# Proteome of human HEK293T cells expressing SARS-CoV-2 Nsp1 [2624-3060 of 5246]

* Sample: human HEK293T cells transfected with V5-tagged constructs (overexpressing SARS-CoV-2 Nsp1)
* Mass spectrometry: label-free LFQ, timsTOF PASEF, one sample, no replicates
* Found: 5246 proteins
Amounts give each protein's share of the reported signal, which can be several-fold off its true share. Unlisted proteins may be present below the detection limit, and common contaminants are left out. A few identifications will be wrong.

Rank	Symbol	Protein name	Amount (ppm)
2624	PTPRF	Receptor-type tyrosine-protein phosphatase F	68
2625	NDC80	Kinetochore protein NDC80 homolog	68
2626	MSTO1	Protein misato homolog 1	68
2627	SYBU	Syntabulin	68
2628	PACSIN3	Protein kinase C and casein kinase substrate in neurons protein 3	68
2629	DUT	Deoxyuridine 5'-triphosphate nucleotidohydrolase, mitochondrial	68
2630	IMPDH1	Inosine-5'-monophosphate dehydrogenase 1	68
2631	UBE2M	NEDD8-conjugating enzyme Ubc12	68
2632	MPG	DNA-3-methyladenine glycosylase	68
2633	WDR36	WD repeat-containing protein 36	68
2634	WDR48	WD repeat-containing protein 48	68
2635	AHCTF1	Protein ELYS	68
2636	VPS45	Vacuolar protein sorting-associated protein 45	68
2637	FHOD1	FH1/FH2 domain-containing protein 1	68
2638	OSBPL11	Oxysterol-binding protein-related protein 11	67
2639	POLE	DNA polymerase epsilon catalytic subunit A	67
2640	SEPTIN6	Septin-6	67
2641	SPTLC1	Serine palmitoyltransferase 1	67
2642	KIF11	Kinesin-like protein KIF11	67
2643	KTI12	Protein KTI12 homolog	67
2644	TSC2	Tuberin	67
2645	SLC12A9	Solute carrier family 12 member 9	67
2646	BRAP	BRCA1-associated protein	67
2647	DUS3L	tRNA-dihydrouridine(47) synthase [NAD(P)(+)]-like	67
2648	CRTAP	Cartilage-associated protein	67
2649	HOOK1	Protein Hook homolog 1	67
2650	MAD1L1	Mitotic spindle assembly checkpoint protein MAD1	67
2651	SDHAF2	Succinate dehydrogenase assembly factor 2, mitochondrial	67
2652	GTF2E1	General transcription factor IIE subunit 1	67
2653	ERLEC1	Endoplasmic reticulum lectin 1	67
2654	MRPL17	Large ribosomal subunit protein bL17m	67
2655	CMBL	Carboxymethylenebutenolidase homolog	67
2656	BAIAP2	BAR/IMD domain-containing adapter protein 2	67
2657	PHAX	Phosphorylated adapter RNA export protein	67
2658	STT3B	Dolichyl-diphosphooligosaccharide--protein glycosyltransferase subunit STT3B	67
2659	GATB	Glutamyl-tRNA(Gln) amidotransferase subunit B, mitochondrial	67
2660	DRG2	Developmentally-regulated GTP-binding protein 2	67
2661	NOM1	Nucleolar MIF4G domain-containing protein 1	67
2662	AK6	Adenylate kinase isoenzyme 6	66
2663	COPS7B	COP9 signalosome complex subunit 7b	66
2664	CLNS1A	Methylosome subunit pICln	66
2665	LRRFIP2	Leucine-rich repeat flightless-interacting protein 2	66
2666	MPDU1	Mannose-P-dolichol utilization defect 1 protein	66
2667	HARS2	Histidine--tRNA ligase, mitochondrial	66
2668	UBN1	Ubinuclein-1	66
2669	CPS1	Carbamoyl-phosphate synthase [ammonia], mitochondrial	66
2670	KDM3B	Lysine-specific demethylase 3B	66
2671	ATAD1	Outer mitochondrial transmembrane helix translocase	66
2672	TNIK	TRAF2 and NCK-interacting protein kinase	66
2673	FTL	Ferritin light chain	66
2674	DSC2	Desmocollin-2	66
2675	GAA	Lysosomal alpha-glucosidase	66
2676	DLG1	Disks large homolog 1	66
2677	PHF10	PHD finger protein 10	66
2678	TMTC3	Protein O-mannosyl-transferase TMTC3	66
2679	ANKMY2	Ankyrin repeat and MYND domain-containing protein 2	66
2680	TMEM65	Transmembrane protein 65	66
2681	CHAMP1	Chromosome alignment-maintaining phosphoprotein 1	66
2682	MTMR1	Phosphatidylinositol-3-phosphate phosphatase MTMR1	66
2683	PLPBP	Pyridoxal phosphate homeostasis protein	66
2684	PPP1R9B	Neurabin-2	65
2685	BRAT1	Integrator complex assembly factor BRAT1	65
2686	MRTFA	Myocardin-related transcription factor A	65
2687	VPS26C	Vacuolar protein sorting-associated protein 26C	65
2688	EIF2B3	Translation initiation factor eIF2B subunit gamma	65
2689	PAPOLA	Poly(A) polymerase alpha	65
2690	ATP6AP2	Renin receptor	65
2691	TWF1	Twinfilin-1	65
2692	BAIAP2L1	BAR/IMD domain-containing adapter protein 2-like 1	65
2693	PPP6R2	Serine/threonine-protein phosphatase 6 regulatory subunit 2	65
2694	RPP40	Ribonuclease P protein subunit p40	65
2695	CETN2	Centrin-2	65
2696	ORC4	Origin recognition complex subunit 4	65
2697	XRN1	5'-3' exoribonuclease 1	65
2698	SNAP23	Synaptosomal-associated protein 23	65
2699	SLC4A1AP	Kanadaptin	65
2700	SCAF1	Splicing factor, arginine/serine-rich 19	65
2701	MTHFR	Methylenetetrahydrofolate reductase (NADPH)	65
2702	GMFB	Glia maturation factor beta	65
2703	ATP6AP1	V-type proton ATPase subunit S1	65
2704	NBN	Nibrin	65
2705	PES1	Pescadillo homolog	65
2706	KIAA0319L	Dyslexia-associated protein KIAA0319-like protein	65
2707	MRPL48	Large ribosomal subunit protein mL48	64
2708	MEIS1	Homeobox protein Meis1	64
2709	POLR3B	DNA-directed RNA polymerase III subunit RPC2	64
2710	MLST8	Target of rapamycin complex subunit LST8	64
2711	KDM6A	Lysine-specific demethylase 6A	64
2712	ARPC4	Actin-related protein 2/3 complex subunit 4	64
2713	ACTR10	Actin-related protein 10	64
2714	TNPO2	Transportin-2	64
2715	PXN	Paxillin	64
2716	TPRKB	EKC/KEOPS complex subunit TPRKB	64
2717	CARHSP1	Calcium-regulated heat-stable protein 1	64
2718	BOD1L1	Biorientation of chromosomes in cell division protein 1-like 1	64
2719	FAM114A2	Protein FAM114A2	64
2720	SMYD5	Protein-lysine N-trimethyltransferase SMYD5	64
2721	UBE2G2	Ubiquitin-conjugating enzyme E2 G2	64
2722	IKBIP	Inhibitor of nuclear factor kappa-B kinase-interacting protein	64
2723	HIP1	Huntingtin-interacting protein 1	64
2724	EXOSC10	Exosome complex component 10	64
2725	EIF2B5	Translation initiation factor eIF2B subunit epsilon	64
2726	IFRD2	Interferon-related developmental regulator 2	64
2727	BAG2	BAG family molecular chaperone regulator 2	64
2728	ATG9A	Autophagy-related protein 9A	64
2729	INTS13	Integrator complex subunit 13	64
2730	FXR2	RNA-binding protein FXR2	64
2731	PI4KB	Phosphatidylinositol 4-kinase beta	64
2732	SLC6A15	Sodium-dependent neutral amino acid transporter B(0)AT2	64
2733	POLR2A	DNA-directed RNA polymerase II subunit RPB1	63
2734	GOSR2	Golgi SNAP receptor complex member 2	63
2735	UBR5	E3 ubiquitin-protein ligase UBR5	63
2736	CCDC124	Coiled-coil domain-containing protein 124	63
2737	RBM34	RNA-binding protein 34	63
2738	MRPL42	Large ribosomal subunit protein mL42	63
2739	CUX1	Homeobox protein cut-like 1	63
2740	RAB3GAP2	Rab3 GTPase-activating protein non-catalytic subunit	63
2741	UBXN4	UBX domain-containing protein 4	63
2742	ITPK1	Inositol-tetrakisphosphate 1-kinase	63
2743	DSN1	Kinetochore-associated protein DSN1 homolog	63
2744	PTPN12	Tyrosine-protein phosphatase non-receptor type 12	63
2745	MRE11	Double-strand break repair protein MRE11	63
2746	INF2	Inverted formin-2	63
2747	GALNT2	Polypeptide N-acetylgalactosaminyltransferase 2	63
2748	ERCC2	General transcription and DNA repair factor IIH helicase subunit XPD	63
2749	ATP11C	Phospholipid-transporting ATPase	63
2750	TMEM63B	Mechanosensitive cation channel TMEM63B	63
2751	PRPSAP1	Phosphoribosyl pyrophosphate synthase-associated protein 1	63
2752	VIRMA	Protein virilizer homolog	62
2753	SCAMP1	Secretory carrier-associated membrane protein 1	62
2754	THAP12	52 kDa repressor of the inhibitor of the protein kinase	62
2755	CDC40	Pre-mRNA-processing factor 17	62
2756	TRMT5	tRNA (guanine(37)-N(1))-methyltransferase	62
2757	KIFBP	KIF-binding protein	62
2758	DDX23	Probable ATP-dependent RNA helicase DDX23	62
2759	CPVL	Probable serine carboxypeptidase CPVL	62
2760	CUL4A	Cullin-4A	62
2761	RBM26	RNA-binding protein 26	62
2762	PTBP3	Polypyrimidine tract-binding protein 3	62
2763	ARAP1	Arf-GAP with Rho-GAP domain, ANK repeat and PH domain-containing protein 1	62
2764	VAMP8	Vesicle-associated membrane protein 8	62
2765	ERCC4	DNA repair endonuclease XPF	62
2766	ISY1	Pre-mRNA-splicing factor ISY1 homolog	62
2767	PPFIA1	Liprin-alpha-1	62
2768	CCDC51	Mitochondrial potassium channel	62
2769	OSTF1	Osteoclast-stimulating factor 1	62
2770	ROCK2	Rho-associated protein kinase 2	62
2771	YOD1	Ubiquitin thioesterase OTU1	62
2772	EIF4G3	Eukaryotic translation initiation factor 4 gamma 3	62
2773	HYCC1	Hyccin	62
2774	STAT3	Signal transducer and activator of transcription 3	62
2775	RREB1	Ras-responsive element-binding protein 1	62
2776	ATPAF1	ATP synthase mitochondrial F1 complex assembly factor 1	62
2777	STX18	Syntaxin-18	62
2778	CCDC59	Thyroid transcription factor 1-associated protein 26	62
2779	CDK5	Cyclin-dependent kinase 5	62
2780	ACADVL	Very long-chain specific acyl-CoA dehydrogenase, mitochondrial	62
2781	DNAJC9	DnaJ homolog subfamily C member 9	61
2782	DNAJC13	DnaJ homolog subfamily C member 13	61
2783	ALDH1L2	Mitochondrial 10-formyltetrahydrofolate dehydrogenase	61
2784	TCF20	Transcription factor 20	61
2785	SPINDOC	Spindlin interactor and repressor of chromatin-binding protein	61
2786	B2M	Beta-2-microglobulin	61
2787	DDX56	Probable ATP-dependent RNA helicase DDX56	61
2788	SCO2	Protein SCO2 homolog, mitochondrial	61
2789	MYO6	Unconventional myosin-VI	61
2790	TLK2	Serine/threonine-protein kinase tousled-like 2	61
2791	DCAF13	DDB1- and CUL4-associated factor 13	61
2792	SELENOT	Thioredoxin reductase-like selenoprotein T	61
2793	FECH	Ferrochelatase, mitochondrial	61
2794	TMED4	Transmembrane emp24 domain-containing protein 4	61
2795	TOR1AIP1	Torsin-1A-interacting protein 1	61
2796	TXNL4A	Thioredoxin-like protein 4A	61
2797	TMEM201	Transmembrane protein 201	61
2798	GCFC2	Intron Large complex component GCFC2	61
2799	MED14	Mediator of RNA polymerase II transcription subunit 14	61
2800	DIAPH3	Protein diaphanous homolog 3	61
2801	WDR11	WD repeat-containing protein 11	61
2802	BIRC5	Baculoviral IAP repeat-containing protein 5	61
2803	IFT27	Intraflagellar transport protein 27 homolog	61
2804	MRPS24	Small ribosomal subunit protein uS3m	60
2805	STAU1	Double-stranded RNA-binding protein Staufen homolog 1	60
2806	COG8	Conserved oligomeric Golgi complex subunit 8	60
2807	GOLGA1	Golgin subfamily A member 1	60
2808	PEX1	Peroxisomal ATPase PEX1	60
2809	ACY1	Aminoacylase-1	60
2810	SNX3	Sorting nexin-3	60
2811	TTC27	Tetratricopeptide repeat protein 27	60
2812	PDXP	Chronophin	60
2813	GTPBP6	Putative GTP-binding protein 6	60
2814	ITGB1	Integrin beta-1	60
2815	NAXE	NAD(P)H-hydrate epimerase	60
2816	FOXRED1	FAD-dependent oxidoreductase domain-containing protein 1	60
2817	USP4	Ubiquitin carboxyl-terminal hydrolase 4	60
2818	PFDN2	Prefoldin subunit 2	60
2819	TST	Thiosulfate sulfurtransferase	60
2820	GPT2	Alanine aminotransferase 2	60
2821	ORC2	Origin recognition complex subunit 2	60
2822	PRKRIP1	PRKR-interacting protein 1	60
2823	OSBPL3	Oxysterol-binding protein-related protein 3	60
2824	EZH2	Histone-lysine N-methyltransferase EZH2	60
2825	TAF10	Transcription initiation factor TFIID subunit 10	60
2826	VPS4B	Vacuolar protein sorting-associated protein 4B	60
2827	UTRN	Utrophin	60
2828	TRMT61A	tRNA (adenine(58)-N(1))-methyltransferase catalytic subunit TRMT61A	60
2829	CAMSAP1	Calmodulin-regulated spectrin-associated protein 1	60
2830	CD81	CD81 antigen	60
2831	AKR7A2	Aflatoxin B1 aldehyde reductase member 2	59
2832	ACP1	Low molecular weight phosphotyrosine protein phosphatase	59
2833	TELO2	Telomere length regulation protein TEL2 homolog	59
2834	EMC8	ER membrane protein complex subunit 8	59
2835	EMC7	Endoplasmic reticulum membrane protein complex subunit 7	59
2836	NUDT16	U8 snoRNA-decapping enzyme	59
2837	SS18	Protein SSXT	59
2838	STK24	Serine/threonine-protein kinase 24	59
2839	INTS14	Integrator complex subunit 14	59
2840	RACGAP1	Rac GTPase-activating protein 1	59
2841	NDUFA12	NADH dehydrogenase [ubiquinone] 1 alpha subcomplex subunit 12	59
2842	TFB2M	Dimethyladenosine transferase 2, mitochondrial	59
2843	SDF2	Stromal cell-derived factor 2	59
2844	BTAF1	TATA-binding protein-associated factor 172	59
2845	ATP6V0A2	V-type proton ATPase 116 kDa subunit a 2	59
2846	GABARAPL2/GABARAP/GABARAPL1	Gamma-aminobutyric acid receptor-associated protein-like 2	59
2847	NME3	Nucleoside diphosphate kinase 3	59
2848	GMDS	GDP-mannose 4,6 dehydratase	59
2849	GGPS1	Geranylgeranyl pyrophosphate synthase	59
2850	PRPS2	Ribose-phosphate pyrophosphokinase 2	59
2851	TSPO	Translocator protein	59
2852	PDCD2L	Programmed cell death protein 2-like	59
2853	C8orf82	UPF0598 protein C8orf82	59
2854	QTRT1	Queuine tRNA-ribosyltransferase catalytic subunit 1	59
2855	RTCA	RNA 3'-terminal phosphate cyclase	59
2856	PRKAA1	5'-AMP-activated protein kinase catalytic subunit alpha-1	59
2857	MYO9B	Unconventional myosin-IXb	59
2858	SNTB2	Beta-2-syntrophin	59
2859	NIN	Ninein	59
2860	BSDC1	BSD domain-containing protein 1	59
2861	NAGLU	Alpha-N-acetylglucosaminidase	59
2862	VPS33B	Vacuolar protein sorting-associated protein 33B	59
2863	FHL2	Four and a half LIM domains protein 2	59
2864	ACSF3	Malonate--CoA ligase ACSF3, mitochondrial	58
2865	TMEM41A	Transmembrane protein 41A	58
2866	PIH1D1	PIH1 domain-containing protein 1	58
2867	NF2	Merlin	58
2868	VTI1B	Vesicle transport through interaction with t-SNAREs homolog 1B	58
2869	EIF2AK2	Interferon-induced, double-stranded RNA-activated protein kinase	58
2870	COPS8	COP9 signalosome complex subunit 8	58
2871	MARK3	MAP/microtubule affinity-regulating kinase 3	58
2872	NCKIPSD	NCK-interacting protein with SH3 domain	58
2873	BPHL	Serine hydrolase BPHL	58
2874	GATAD2B	Transcriptional repressor p66-beta	58
2875	PBX1	Pre-B-cell leukemia transcription factor 1	58
2876	CSNK1A1/CSNK1A1L	Casein kinase I isoform alpha	58
2877	POLR3G	DNA-directed RNA polymerase III subunit RPC7	58
2878	TIMM13	Mitochondrial import inner membrane translocase subunit Tim13	58
2879	MIA2	Melanoma inhibitory activity protein 2	58
2880	DDX31	ATP-dependent DNA helicase DDX31	58
2881	LANCL1	Glutathione S-transferase LANCL1	58
2882	TMED1	Transmembrane emp24 domain-containing protein 1	58
2883	IFT74	Intraflagellar transport protein 74 homolog	58
2884	HAUS8	HAUS augmin-like complex subunit 8	58
2885	PPP3R1	Calcineurin subunit B type 1	58
2886	TUBGCP3	Gamma-tubulin complex component 3	58
2887	ACSS1	Acetyl-coenzyme A synthetase 2-like, mitochondrial	58
2888	TFB1M	Dimethyladenosine transferase 1, mitochondrial	58
2889	GPATCH8	G patch domain-containing protein 8	57
2890	TRMT10A	tRNA methyltransferase 10 homolog A	57
2891	USP13	Ubiquitin carboxyl-terminal hydrolase 13	57
2892	PRKAG1	5'-AMP-activated protein kinase subunit gamma-1	57
2893	CD2AP	CD2-associated protein	57
2894	POLR3F	DNA-directed RNA polymerase III subunit RPC6	57
2895	ABHD6	Monoacylglycerol lipase ABHD6	57
2896	FAM76B	Protein FAM76B	57
2897	MTHFS	5-formyltetrahydrofolate cyclo-ligase	57
2898	PARVB	Beta-parvin	57
2899	CTIF	CBP80/20-dependent translation initiation factor	57
2900	SENP3	Sentrin-specific protease 3	57
2901	TARS2	Threonine--tRNA ligase, mitochondrial	57
2902	MRPS18A	Large ribosomal subunit protein mL66	57
2903	RANBP9	Ran-binding protein 9	57
2904	RBM15B	Putative RNA-binding protein 15B	57
2905	SFSWAP	Splicing factor, suppressor of white-apricot homolog	57
2906	RAI14	Ankycorbin	57
2907	SLC12A2	Solute carrier family 12 member 2	57
2908	FNTA	Protein farnesyltransferase/geranylgeranyltransferase type-1 subunit alpha	57
2909	RALY	RNA-binding protein Raly	57
2910	WDR33	pre-mRNA 3' end processing protein WDR33	57
2911	CHAC2	Glutathione-specific gamma-glutamylcyclotransferase 2	57
2912	VPS52	Vacuolar protein sorting-associated protein 52 homolog	57
2913	TMEM209	Transmembrane protein 209	57
2914	PEF1	Peflin	56
2915	COG2	Conserved oligomeric Golgi complex subunit 2	56
2916	NCAM1	Neural cell adhesion molecule 1	56
2917	CHP1	Calcineurin B homologous protein 1	56
2918	MTOR	Serine/threonine-protein kinase mTOR	56
2919	CSNK1D	Casein kinase I isoform delta	56
2920	THNSL1	Threonine synthase-like 1	56
2921	TCF25	Ribosome quality control complex subunit TCF25	56
2922	ATAD3B	ATPase family AAA domain-containing protein 3B	56
2923	BLVRA	Biliverdin reductase A	56
2924	RRM2	Ribonucleoside-diphosphate reductase subunit M2	56
2925	RNF25	E3 ubiquitin-protein ligase RNF25	56
2926	ZNF318	Zinc finger protein 318	56
2927	METTL3	N(6)-adenosine-methyltransferase catalytic subunit METTL3	56
2928	RANGRF	Ran guanine nucleotide release factor	56
2929	CEP97	Centrosomal protein of 97 kDa	56
2930	MOCS1	Molybdenum cofactor biosynthesis protein 1	56
2931	PPHLN1	Periphilin-1	56
2932	SFXN2	Sideroflexin-2	56
2933	TUBA1A/TUBA3D/TUBA3C/…	Tubulin alpha-1A chain	56
2934	DRAP1	Dr1-associated corepressor	56
2935	ATP5MK	ATP synthase F(0) complex subunit k, mitochondrial	56
2936	BMS1	Ribosome biogenesis protein BMS1 homolog	56
2937	SMG6	Telomerase-binding protein EST1A	56
2938	SACM1L	Phosphatidylinositol-3-phosphatase SAC1	56
2939	GLB1	Beta-galactosidase	56
2940	ADA	Adenosine deaminase	56
2941	DPYSL3	Dihydropyrimidinase-related protein 3	56
2942	SRBD1	S1 RNA-binding domain-containing protein 1	56
2943	FDXR	NADPH:adrenodoxin oxidoreductase, mitochondrial	55
2944	CAMSAP2	Calmodulin-regulated spectrin-associated protein 2	55
2945	MCAT	Malonyl-CoA-acyl carrier protein transacylase, mitochondrial	55
2946	ZNF346	Zinc finger protein 346	55
2947	SEC24D	Protein transport protein Sec24D	55
2948	CMTR1	Cap-specific mRNA (nucleoside-2'-O-)-methyltransferase 1	55
2949	SV2A	Synaptic vesicle glycoprotein 2A	55
2950	WARS2	Tryptophan--tRNA ligase, mitochondrial	55
2951	LSS	Lanosterol synthase	55
2952	PTK7	Inactive tyrosine-protein kinase 7	55
2953	NUDT16L1	Tudor-interacting repair regulator protein	55
2954	ZNF592	Zinc finger protein 592	55
2955	SETMAR	Histone-lysine N-methyltransferase SETMAR	55
2956	NF1	Neurofibromin	55
2957	CHAF1B	Chromatin assembly factor 1 subunit B	55
2958	UCK2	Uridine-cytidine kinase 2	55
2959	TSFM	Elongation factor Ts, mitochondrial	55
2960	SNUPN	Snurportin-1	55
2961	TRNT1	CCA tRNA nucleotidyltransferase 1, mitochondrial	55
2962	LCMT1	Leucine carboxyl methyltransferase 1	55
2963	PPIE	Peptidyl-prolyl cis-trans isomerase E	55
2964	DTNBP1	Dysbindin	55
2965	ZNF384	Zinc finger protein 384	55
2966	WDR55	WD repeat-containing protein 55	54
2967	UXS1	UDP-glucuronic acid decarboxylase 1	54
2968	RTF1	RNA polymerase-associated protein RTF1 homolog	54
2969	UBE3A	Ubiquitin-protein ligase E3A	54
2970	AP2A1	AP-2 complex subunit alpha-1	54
2971	EXOC3	Exocyst complex component 3	54
2972	MACROD1	ADP-ribose glycohydrolase MACROD1	54
2973	ACSL1	Long-chain-fatty-acid--CoA ligase 1	54
2974	ARMC1	Armadillo repeat-containing protein 1	54
2975	LSG1	Large subunit GTPase 1 homolog	54
2976	PAXIP1	PAX-interacting protein 1	54
2977	TARBP2	RISC-loading complex subunit TARBP2	54
2978	OGFOD1	Prolyl 3-hydroxylase OGFOD1	54
2979	SETDB1	Histone-lysine N-methyltransferase SETDB1	54
2980	KIF15	Kinesin-like protein KIF15	54
2981	GINS1	DNA replication complex GINS protein PSF1	54
2982	UPF2	Regulator of nonsense transcripts 2	54
2983	AS3MT	Arsenite methyltransferase	54
2984	CLYBL	Citramalyl-CoA lyase, mitochondrial	54
2985	NOSIP	Nitric oxide synthase-interacting protein	54
2986	GOLGA4	Golgin subfamily A member 4	54
2987	EML2	Echinoderm microtubule-associated protein-like 2	54
2988	PRKCA	Protein kinase C alpha type	54
2989	DNAJC11	DnaJ homolog subfamily C member 11	54
2990	DCTN4	Dynactin subunit 4	54
2991	PHC2	Polyhomeotic-like protein 2	54
2992	CDK9	Cyclin-dependent kinase 9	54
2993	THADA	tRNA (32-2'-O)-methyltransferase regulator THADA	54
2994	WDR70	WD repeat-containing protein 70	54
2995	CADM1	Cell adhesion molecule 1	54
2996	CAPN7	Calpain-7	54
2997	SNRPF	Small nuclear ribonucleoprotein F	54
2998	ITPR3	Inositol 1,4,5-trisphosphate-gated calcium channel ITPR3	54
2999	PPP4C	Serine/threonine-protein phosphatase 4 catalytic subunit	53
3000	NUP88	Nuclear pore complex protein Nup88	53
3001	CBLL1	E3 ubiquitin-protein ligase Hakai	53
3002	IFIT5	Interferon-induced protein with tetratricopeptide repeats 5	53
3003	INPPL1	Phosphatidylinositol 3,4,5-trisphosphate 5-phosphatase 2	53
3004	AASS	Alpha-aminoadipic semialdehyde synthase, mitochondrial	53
3005	MAP2K3	Dual specificity mitogen-activated protein kinase kinase 3	53
3006	MYO1C	Unconventional myosin-Ic	53
3007	ANXA4	Annexin A4	53
3008	TIA1	Cytotoxic granule associated RNA binding protein TIA1	53
3009	CCDC97	Coiled-coil domain-containing protein 97	53
3010	TRIP11	Thyroid receptor-interacting protein 11	53
3011	ABHD11	sn-1-specific diacylglycerol lipase ABHD11	53
3012	ATP6V0D1	V-type proton ATPase subunit d 1	53
3013	DMAC2	Distal membrane-arm assembly complex protein 2	53
3014	PARN	Poly(A)-specific ribonuclease PARN	53
3015	BCAT1	Branched-chain-amino-acid aminotransferase, cytosolic	53
3016	SMARCD2	SWI/SNF-related matrix-associated actin-dependent regulator of chromatin subfamily D member 2	53
3017	DHX16	Pre-mRNA-splicing factor ATP-dependent RNA helicase DHX16	53
3018	AKAP17A	A-kinase anchor protein 17A	53
3019	PIGK	GPI-anchor transamidase	53
3020	NTMT1	N-terminal Xaa-Pro-Lys N-methyltransferase 1	53
3021	ADD1	Alpha-adducin	53
3022	RALGAPA1	Ral GTPase-activating protein subunit alpha-1	53
3023	PLXNB2	Plexin-B2	53
3024	UBE4B	Ubiquitin conjugation factor E4 B	53
3025	RNF14	E3 ubiquitin-protein ligase RNF14	53
3026	ATP6V0A1	V-type proton ATPase 116 kDa subunit a 1	53
3027	PABPN1	Polyadenylate-binding protein 2	53
3028	AKAP9	A-kinase anchor protein 9	53
3029	DACH1	Dachshund homolog 1	52
3030	AAR2	Protein AAR2 homolog	52
3031	QSOX2	Sulfhydryl oxidase 2	52
3032	LNPK	Endoplasmic reticulum junction formation protein lunapark	52
3033	RABL6	Rab-like protein 6	52
3034	GCC2	GRIP and coiled-coil domain-containing protein 2	52
3035	ZNF644	Zinc finger protein 644	52
3036	THUMPD3	tRNA (guanine(6)-N(2))-methyltransferase THUMP3	52
3037	HSD17B11	Estradiol 17-beta-dehydrogenase 11	52
3038	VWA8	von Willebrand factor A domain-containing protein 8	52
3039	FOCAD	Focadhesin	52
3040	CEP43	Centrosomal protein 43	52
3041	EPB41L5	Band 4.1-like protein 5	52
3042	MCFD2	Multiple coagulation factor deficiency protein 2	52
3043	UIMC1	BRCA1-A complex subunit RAP80	52
3044	MAN1B1	Endoplasmic reticulum mannosyl-oligosaccharide 1,2-alpha-mannosidase	52
3045	TRIM33	E3 ubiquitin-protein ligase TRIM33	52
3046	PNKP	Bifunctional polynucleotide phosphatase/kinase	52
3047	RAD1	Cell cycle checkpoint protein RAD1	52
3048	NIPSNAP2	Protein NipSnap homolog 2	52
3049	ARHGEF2	Rho guanine nucleotide exchange factor 2	52
3050	FER	Tyrosine-protein kinase Fer	52
3051	RPL35A	Large ribosomal subunit protein eL33	52
3052	AFF4	AF4/FMR2 family member 4	52
3053	MYO18A	Unconventional myosin-XVIIIa	52
3054	TTC19	Tetratricopeptide repeat protein 19, mitochondrial	52
3055	RPL7L1	Ribosomal protein uL30-like	51
3056	PPP4R1	Serine/threonine-protein phosphatase 4 regulatory subunit 1	51
3057	WDR89	WD repeat-containing protein 89	51
3058	SYNE1	Nesprin-1	51
3059	CD99L2	CD99 antigen-like protein 2	51
3060	ARGLU1	Arginine and glutamate-rich protein 1	51